Chlamydomonas reinhardtii CHLRE_03g197350v5 – Uncharacterized protein

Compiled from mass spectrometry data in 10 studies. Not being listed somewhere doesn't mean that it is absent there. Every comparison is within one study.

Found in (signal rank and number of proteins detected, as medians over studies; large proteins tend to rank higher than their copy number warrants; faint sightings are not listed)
cultured cells  no. 1700 of 3600 (8 studies, middle half 1300 to 1900)

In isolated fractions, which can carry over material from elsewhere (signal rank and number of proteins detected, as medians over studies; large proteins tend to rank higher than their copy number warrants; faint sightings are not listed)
cultured cells, nucleus  no. 57 of 460 (1 study)

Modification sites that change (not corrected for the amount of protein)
T452 phosphorylation (CHLRE_03g197350v5): Chlamydomonas reinhardtii cells grown photoautotrophically in TP medium (strains CC-124, CC-125 and CC-4375 IFT46::YFP) | high light for 24 h vs normal light | 2.8x higher (n=12)